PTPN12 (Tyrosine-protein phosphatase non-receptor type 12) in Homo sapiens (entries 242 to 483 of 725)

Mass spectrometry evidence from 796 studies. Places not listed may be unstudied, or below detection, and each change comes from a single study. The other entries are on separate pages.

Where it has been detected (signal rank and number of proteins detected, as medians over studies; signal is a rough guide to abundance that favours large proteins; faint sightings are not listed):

- SIG-M5 cells [#2300 of 5800 (1 study)]
- bone marrow plasma cells [#2300 of 5900 (1 study)]
- urothelial tumor cells [#1800 of 3700 (1 study)]
- MM6 cells [#2300 of 5900 (1 study)]
- limbal epithelial stem cells [#1900 of 4100 (1 study)]
- OECM-1 cells [#2500 of 6700 (1 study)]
- NT2 cells [#2400 of 6100 (2 studies, 1500 to 3200)]
- MOLM-13 cells [#2600 of 7600 (2 studies, 2000 to 3300)]
- SiHa cells (Homo sapiens with Human papillomavirus type 16) [#1900 of 3900 (1 study)]
- U2OS cells [#2500 of 6500 (14 studies, middle half 1900 to 3000)]
- bone marrow mesenchymal stromal cells [#2300 of 5800 (1 study)]
- cerebral organoids [#2300 of 5800 (6 studies, 1500 to 2900)]
- HaCaT cells [#2800 of 8400 (3 studies, 2300 to 3200)]
- U937 cells [#2200 of 5400 (6 studies, 1900 to 2600)]
- lung [#2100 of 4700 (5 studies, 2000 to 2700)]
- epidermis [#1400 of 2100 (2 studies, 1300 to 1500)]
- iPSC-derived cardiac cells [#2600 of 6800 (1 study)]
- QH cells [#1800 of 3500 (1 study)]
- UT-7 cells [#2400 of 5900 (1 study)]
- glioblastoma tumor [#1700 of 3100 (1 study)]
- KBM-7 cells [#2700 of 7500 (1 study)]
- hepatic stellate cells [#2500 of 6400 (1 study)]
- lung tumor [#2400 of 5700 (4 studies, 1800 to 3800)]
- low-grade serous ovarian cancer cells [#1800 of 3400 (1 study)]
- AML cells [#2400 of 6000 (3 studies, 1500 to 2500)]
- cholangiocytes [#2700 of 7500 (1 study)]
- Panc-1 cells [#2600 of 6600 (5 studies, 310 to 2600)]
- HPNE cells [#2200 of 4900 (1 study)]
- SK-MEL-147 cells [#2800 of 8000 (1 study)]
- A1847 cells [#2100 of 4400 (1 study)]
- PLB-985 cells [#2500 of 5900 (1 study)]
- LS1034 cells [#2800 of 7900 (1 study)]
- SK-OV-3 cells [#2000 of 3900 (1 study)]
- NCI-H1975 cells [#2900 of 7900 (1 study)]
- MDA-MB-468 cells [#2600 of 6700 (3 studies, 2400 to 2800)]
- EBC-1 cells [#2700 of 7100 (1 study)]
- ME-1 cells [#2500 of 5800 (1 study)]
- leukemic stem/progenitor cells [#2900 of 7800 (1 study)]
- SEM cells [#2900 of 8100 (1 study)]
- PC-3 cells [#2800 of 7200 (6 studies, 1600 to 4000)]
- brain organoids (Homo sapiens with Oropouche virus) [#2400 of 5200 (1 study)]
- skin [#2200 of 4700 (5 studies, 2000 to 3500)]
- Caco-2 cells [#2700 of 6800 (3 studies, 2400 to 3900)]
- synovial fibroblasts [#2100 of 4100 (2 studies, 1400 to 2800)]
- H4 cells [#2400 of 5100 (1 study)]
- enteroids [#2600 of 6300 (1 study)]
- colorectal cancer organoids [#2600 of 6300 (2 studies, 2200 to 3100)]
- dermal fibroblasts [#2500 of 5700 (8 studies, middle half 2100 to 2800)]
- NCI-H660 cells [#3200 of 9500 (1 study)]
- 2102Ep cells [#1900 of 3200 (1 study)]
- astrocytes [#2300 of 4800 (2 studies, 1800 to 2800)]
- LX-2 cells [#2900 of 7300 (2 studies)]
- head and neck squamous cell carcinoma tumor [#3200 of 9200 (1 study)]
- intestinal epithelial cell monolayers [#2500 of 5500 (1 study)]
- Tig120 fibroblasts [#2000 of 3500 (1 study)]
- skin tumor [#2700 of 6500 (1 study)]
- SW480 cells [#2800 of 6900 (7 studies, 2300 to 3500)]
- EA.hy926 cells [#3000 of 7900 (2 studies, 2300 to 3700)]
- gingival crevicular fluid (Homo sapiens with microbial community) [#1700 of 2500 (1 study)]
- HLE-B3 cells [#2300 of 4600 (1 study)]
- SNU-387 cells [#2700 of 6300 (2 studies, 2500 to 2900)]
- TEX cells [#2800 of 6800 (1 study)]
- NB1 cells [#3100 of 8300 (2 studies, 2900 to 3300)]
- Ishikawa cells [#2800 of 6800 (1 study)]
- skeletal muscle myotubes [#2000 of 3400 (2 studies, 1500 to 2500)]
- SK-MEL-239 cells [#2300 of 4700 (1 study)]
- iPSC-derived midbrain progenitor cells [#2800 of 6700 (1 study)]
- H226 cells [#1900 of 3100 (1 study)]
- BJ fibroblasts [#1700 of 2500 (1 study)]
- epithelial cells [#1800 of 2900 (1 study)]
- medulloblastoma [#3000 of 7700 (2 studies, 2800 to 3200)]
- blood [#2000 of 3400 (1 study)]
- MCF-7 cells [#2800 of 6700 (12 studies, middle half 2200 to 3700)]
- Patu-T cells [#1800 of 2800 (1 study)]
- neural stem cells [#3200 of 8400 (2 studies, 2900 to 3500)]
- skin organoid epidermis [#2900 of 7100 (1 study)]
- LPS141 cells [#2800 of 6600 (1 study)]
- Hs 766T cells [#1800 of 2700 (1 study)]
- iPS cells [#2200 of 3800 (4 studies, 1800 to 2300)]
- SUM159PT cells [#2600 of 5600 (5 studies, 1700 to 3700)]
- NCI-H292 cells [#2700 of 6000 (1 study)]
- HGEK-16 gingival keratinocytes (Homo sapiens with Aggregatibacter aphrophilus with Aggregatibacter actinomycetemcomitans) [#2000 of 3300 (1 study)]
- ACHN cells [#2000 of 3400 (1 study)]
- HFFF2 cells [#2900 of 6700 (1 study)]
- astrocytes (Homo sapiens with Severe acute respiratory syndrome coronavirus 2) [#2600 of 5600 (1 study)]
- VL-17A cells [#2700 of 6100 (1 study)]
- KGN cells [#2400 of 4600 (2 studies, 2200 to 2600)]
- HCT116 cells [#2800 of 6300 (21 studies, middle half 2200 to 3400)]
- mobilized peripheral blood CD34+ cells [#3200 of 8300 (1 study)]
- MUTZ-3 cells [#2300 of 4200 (1 study)]
- vertebra bone marrow [#2600 of 5400 (1 study)]
- C-28/I2 cells [#2200 of 3800 (1 study)]
- A673 cells [#2800 of 6300 (1 study)]
- trophoblast stem cells [#2600 of 5200 (2 studies, 1600 to 3500)]
- SQ20B cells [#2000 of 3200 (1 study)]
- granulosa cells [#2600 of 5200 (2 studies, 2500 to 2600)]
- bone marrow mesenchymal progenitor cells [#2100 of 3500 (1 study)]
- colon [#2700 of 5800 (2 studies, 2100 to 3400)]
- medulloblastoma tumor [#3300 of 8300 (1 study)]
- HFF-1 cells [#2500 of 4700 (4 studies, 1400 to 2600)]
- liver [#2900 of 6300 (2 studies, 2400 to 3300)]
- Caco-2 cells (Homo sapiens with Severe acute respiratory syndrome coronavirus 2) [#2600 of 5200 (3 studies, 2300 to 3900)]
- HGEK-16 gingival keratinocytes [#2000 of 3100 (1 study)]
- 143B cells [#2400 of 4500 (1 study)]
- SaOS-2 cells [#2700 of 5400 (2 studies, 1300 to 4000)]
- ovarian tumor [#3100 of 7300 (3 studies, 2800 to 3700)]
- cartilage chondrocytes [#2000 of 3100 (1 study)]
- HFFF2 cells (Homo sapiens with Human betaherpesvirus 5) [#3000 of 6800 (1 study)]
- HaCaT cells (Homo sapiens with Human alphaherpesvirus 1) [#2800 of 5800 (1 study)]
- iPSC-derived retinal pigment epithelium [#3200 of 7600 (1 study)]
- chronic lymphocytic leukemia cells [#2300 of 3800 (3 studies, 1500 to 2400)]
- HGEK-16 gingival keratinocytes (Homo sapiens with Aggregatibacter actinomycetemcomitans) [#2100 of 3300 (1 study)]
- SCC61 cells [#2100 of 3300 (1 study)]
- SW480 and SW620 cells [#2200 of 3700 (1 study)]
- tonsil [#2600 of 5000 (1 study)]
- mammary epithelial and breast cancer cell lines [#2400 of 4300 (1 study)]
- patient-derived tumoroids [#3000 of 6600 (1 study)]
- HFF-1 cells (Homo sapiens with Human betaherpesvirus 5) [#2700 of 5100 (1 study)]
- HEL cells [#2800 of 5500 (1 study)]
- gastric cancer cell lines [#3300 of 7500 (1 study)]
- astrocytes (Homo sapiens with Human immunodeficiency virus 1 with Severe acute respiratory syndrome coronavirus 2) [#2800 of 5600 (1 study)]
- HEK293T cells (Homo sapiens with Severe acute respiratory syndrome coronavirus 2) [#2700 of 5200 (1 study)]
- HEL92.1.7 cells [#2900 of 5800 (1 study)]
- glioblastoma stem cells [#2200 of 3400 (1 study)]
- esophagus [#2900 of 5900 (2 studies, 2500 to 3400)]
- HGEK-16 gingival keratinocytes (Homo sapiens with Aggregatibacter aphrophilus) [#2200 of 3300 (1 study)]
- 451Lu cells [#2400 of 4000 (1 study)]
- Huh7 cells [#3500 of 8200 (5 studies, 2400 to 6500)]
- NLF cells [#2300 of 3600 (1 study)]
- articular chondrocytes [#3300 of 7200 (1 study)]
- ECRF24 cells [#2200 of 3300 (1 study)]
- OCI-AML5 cells [#3000 of 5900 (1 study)]
- ES-2 cells [#2700 of 4800 (1 study)]
- keratinocytes [#2500 of 4200 (5 studies, 1300 to 2600)]
- gingival fibroblasts (Homo sapiens with Human alphaherpesvirus 1) [#2800 of 5200 (1 study)]
- hCMEC/D3 cells [#2900 of 5500 (2 studies, 1900 to 3800)]
- fibroblasts (Homo sapiens with Human betaherpesvirus 5) [#3200 of 6900 (1 study)]
- Calu-3 cells (Homo sapiens with Severe acute respiratory syndrome coronavirus 2) [#3400 of 7400 (4 studies, 1700 to 4200)]
- KM12SM cells [#3200 of 6700 (1 study)]
- liver metastasis [#3300 of 7000 (1 study)]
- EOL-1 cells [#3000 of 5900 (1 study)]
- right atrium [#2800 of 5200 (1 study)]
- peripheral blood leukemia cells [#3000 of 5600 (3 studies, 2700 to 3000)]
- A2780 cells [#3400 of 7600 (2 studies, 2800 to 4100)]
- testis [#3000 of 5700 (1 study)]
- low-grade serous ovarian carcinoma cell lines [#2900 of 5500 (1 study)]
- pelvis [#2900 of 5400 (1 study)]
- neural progenitor cells [#3400 of 7300 (3 studies, 3300 to 4000)]
- K562 cells [#3300 of 6900 (16 studies, middle half 2600 to 3800)]
- KURAMOCHI cells [#2800 of 5100 (1 study)]
- peripheral blood AML blasts [#3000 of 5500 (1 study)]
- BeWo b30 cells [#2500 of 4000 (1 study)]
- stem cell-derived cerebral organoids [#3000 of 5600 (1 study)]
- colon cancer cells [#3200 of 6100 (1 study)]
- HepG2 cells [#3600 of 7700 (13 studies, middle half 2800 to 3900)]
- retinal pigment epithelium [#3400 of 7100 (1 study)]
- H441 cells [#3600 of 7700 (2 studies, 3200 to 3900)]
- NALM-6 cells [#3700 of 8100 (1 study)]
- BE(2)-C cells [#3100 of 5400 (2 studies, 1800 to 4300)]
- coronary artery smooth muscle cells [#2600 of 3800 (1 study)]
- cardiac organoids [#3400 of 6600 (1 study)]
- MDA-MB-231-LM2 cells [#3100 of 5600 (1 study)]
- cardiac fibroblasts [#2600 of 3900 (1 study)]
- subcutaneous adipose tissue [#2900 of 4800 (2 studies, 2300 to 3400)]
- AC16 cells (Homo sapiens with Severe acute respiratory syndrome coronavirus 2) [#2800 of 4400 (1 study)]
- pancreas [#3300 of 6400 (2 studies, 2400 to 4200)]
- pancreatic stroma [#3100 of 5300 (1 study)]
- KG-1 cells [#3300 of 6000 (1 study)]
- vertebra [#3200 of 5700 (1 study)]
- KM12C cells [#3500 of 6800 (1 study)]
- iPSC-derived neurons [#3500 of 6900 (5 studies, 2600 to 3900)]
- SKOV3-IP1 cells [#3400 of 6300 (1 study)]
- MelJuSo cells [#3000 of 5000 (2 studies, 1900 to 4200)]
- H460 cells [#3400 of 6500 (1 study)]
- left ventricle [#3200 of 5500 (2 studies, 2100 to 4300)]
- prostate cancer cells [#3900 of 8400 (2 studies, 2800 to 5000)]
- IGROV1 cells [#3100 of 5200 (1 study)]
- EGI-1 cells [#3300 of 5800 (1 study)]
- breast tumor [#3300 of 5800 (2 studies, 2700 to 3900)]
- OVSAHO cells [#3000 of 5000 (1 study)]
- SK-MEL-2 cells [#3500 of 6600 (1 study)]
- BT-474 cells [#3400 of 6100 (3 studies, 2200 to 4100)]
- MEG-01 cells [#3700 of 7300 (2 studies, 3600 to 3800)]
- SU.86.86 cells [#3900 of 7900 (1 study)]
- MM.1S cells [#3500 of 6400 (4 studies, 2600 to 4000)]
- AGS cells [#3200 of 5300 (3 studies, 2600 to 3400)]
- double-positive cells [#3300 of 5800 (1 study)]
- BLM cells [#3900 of 7700 (1 study)]
- differentiated neural progenitor cells [#3400 of 5900 (1 study)]
- VCaP cells [#3700 of 7100 (1 study)]
- A549 cells (Homo sapiens with Human adenovirus C serotype 5) [#3300 of 5600 (1 study)]
- HMC3 cells [#4000 of 8100 (2 studies, 2700 to 5300)]
- kidney cortex [#3500 of 6200 (1 study)]
- kidney [#3300 of 5400 (2 studies, 3100 to 3400)]
- 22Rv1 cells [#3700 of 6700 (3 studies, 3200 to 4300)]
- iPSC-derived cardiomyocytes [#3600 of 6400 (4 studies, 1800 to 4100)]
- exocrine pancreas parenchyma [#3500 of 5900 (1 study)]
- MNT-1 cells [#3500 of 5800 (2 studies, 2300 to 4600)]
- UM-UC-3 cells [#3300 of 5200 (1 study)]
- JHOC-5 cells [#3800 of 6900 (2 studies, 3400 to 4200)]
- NCI-H929 cells [#4200 of 8500 (1 study)]
- DAOY cells [#3600 of 5900 (2 studies, 3100 to 4000)]
- A431 cells [#4100 of 8000 (2 studies, 3700 to 4600)]
- COR-L24 cells [#4300 of 8500 (1 study)]
- cultured cancer cells [#4200 of 8300 (1 study)]
- valve interstitial cells [#4100 of 7600 (1 study)]
- cortical organoids [#3300 of 4900 (3 studies, 2600 to 4000)]
- breast [#3800 of 6600 (2 studies, 2700 to 4900)]
- choroid plexus organoids [#3700 of 6300 (1 study)]
- HEK293 cells [#4200 of 8100 (11 studies, middle half 3100 to 4900)]
- AML blasts [#3600 of 5800 (2 studies, 3000 to 4100)]
- KG-1a cells [#3700 of 6000 (1 study)]
- HFFF-TERT fibroblasts (Homo sapiens with human cytomegalovirus) [#3600 of 5800 (1 study)]
- HL-60 cells [#3600 of 5800 (2 studies, 3300 to 3900)]
- HAP1 cells [#4000 of 7200 (8 studies, middle half 3500 to 4500)]
- LNCaP cells [#4200 of 7700 (2 studies)]
- bladder cancer cell lines [#3300 of 4900 (1 study)]
- SK-N-BE(2) cells [#3900 of 6600 (2 studies)]
- GP2d cells [#3900 of 6700 (1 study)]
- CaOV3 cells [#3400 of 5000 (1 study)]
- SK-N-BE(2) cells (Homo sapiens with Human alphaherpesvirus 3) [#3600 of 5600 (1 study)]
- pancreatic neuroendocrine neoplasm [#4000 of 7000 (1 study)]
- telencephalic organoids [#3700 of 5900 (1 study)]
- neurons [#3700 of 5800 (1 study)]
- OV81.2 cells [#4100 of 7200 (1 study)]
- RC-K8 cells [#4300 of 7800 (1 study)]
- brain [#3500 of 5100 (1 study)]
- liver spheroids [#3800 of 5900 (1 study)]
- myocardium [#3800 of 6000 (1 study)]
- prostate cancer organoids [#4100 of 7100 (1 study)]
- midbrain organoids [#3900 of 6300 (1 study)]
- QBI-293 cells [#4100 of 7000 (1 study)]
- pelvis bone marrow [#3700 of 5500 (1 study)]
- colorectal tumor [#5000 of 10000 (1 study)]
- Calu-3 cells [#4300 of 7400 (2 studies, 3800 to 4800)]
- proximal tubular epithelial cells [#4100 of 6400 (1 study)]
- colon organoids [#4400 of 7500 (1 study)]
- HEK293T cells [#4500 of 7600 (11 studies, middle half 4000 to 4700)]
- JJN-3 cells [#4700 of 8400 (1 study)]
- jejunal enteroids [#4200 of 6700 (1 study)]
- intestinal organoid monolayers (Homo sapiens with microbial community) [#4200 of 6300 (1 study)]
- SW1463 cells [#5000 of 8600 (1 study)]